# At1g76810 – Translation initiation factor IF-2 like protein, Arabidopsis thaliana [AT1G76810]

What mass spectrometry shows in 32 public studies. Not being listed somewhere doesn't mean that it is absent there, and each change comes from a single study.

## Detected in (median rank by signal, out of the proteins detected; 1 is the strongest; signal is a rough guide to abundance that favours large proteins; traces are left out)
* embryo | #240 of 1900 (1 study)
* cell suspension culture | #540 of 4800 (1 study)
* whole plant | #1200 of 4800 (4 studies, 770 to 2800)
* cultured cells | #1200 of 3500 (3 studies, 670 to 1700)
* seedling | #1400 of 4700 (11 studies, middle half 1100 to 1700)
* root | #1600 of 5700 (4 studies, 890 to 2500)
* leaf epidermis (Arabidopsis thaliana with Fusarium graminearum) | #1600 of 3600 (1 study)
* leaf | #1700 of 3700 (2 studies, 1200 to 2200)
* shoot | #2600 of 6000 (3 studies, 1300 to 3800)
* leaf epidermis | #2400 of 3700 (1 study)

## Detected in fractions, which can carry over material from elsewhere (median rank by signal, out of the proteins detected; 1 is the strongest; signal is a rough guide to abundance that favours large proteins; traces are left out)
* leaf, cell wall | #140 of 2300 (1 study)
* leaf, membranes | #200 of 1500 (1 study)
* root, plasma membrane | #660 of 4800 (1 study)
* chloroplasts | #770 of 3700 (1 study)
* cultured cells, clathrin-coated vesicles | #990 of 3400 (1 study)

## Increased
* pNHP1 line vs wild type — leaves of 28-day-old Arabidopsis thaliana plants — 2× (n=3)

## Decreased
* carbon starvation vs control with carbon — Arabidopsis thaliana Col-0 plants — 2.3× (n=4)
* nitrogen starvation vs control with nitrogen — Arabidopsis thaliana Col-0 plants — 2.6× (n=4)
* carbon starvation vs control with carbon, in atg5 knockout — Arabidopsis thaliana plants — 1.9× (n=4)
* nitrogen starvation vs control with nitrogen, in atg5 knockout — Arabidopsis thaliana plants — 2.8× (n=4); this study has 3 more such comparisons

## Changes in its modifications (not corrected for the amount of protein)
* S41 phosphorylation (AT1G76810): phosphate vs phosphate-starved — Arabidopsis thaliana suspension cell cultures — 12× higher (n=4)
* S47 phosphorylation (AT1G76810): phosphate vs phosphate-starved — Arabidopsis thaliana suspension cell cultures — 4.1× higher (n=4)
* S47 phosphorylation (AT1G76810): phosphite vs phosphate-starved — Arabidopsis thaliana suspension cell cultures — 8.6× lower (n=3)
* S47 phosphorylation (AT1G76810): phosphate vs phosphite — Arabidopsis thaliana suspension cell cultures — 33× higher (n=3)
* S50 phosphorylation (AT1G76810): phosphate vs phosphate-starved — Arabidopsis thaliana suspension cell cultures — 3.8× higher (n=4)
* S604 and/or T607 phosphorylation (AT1G76810): phosphite vs phosphate-starved — Arabidopsis thaliana suspension cell cultures — 4.1× higher (n=3)
* Y40 phosphorylation (AT1G76810): phosphate vs phosphate-starved — Arabidopsis thaliana suspension cell cultures — 4.7× higher (n=4)
* Y40 phosphorylation (AT1G76810): phosphite vs phosphate-starved — Arabidopsis thaliana suspension cell cultures — 9.4× lower (n=3)
* Y40 phosphorylation (AT1G76810): phosphate vs phosphite — Arabidopsis thaliana suspension cell cultures — 43× higher (n=3)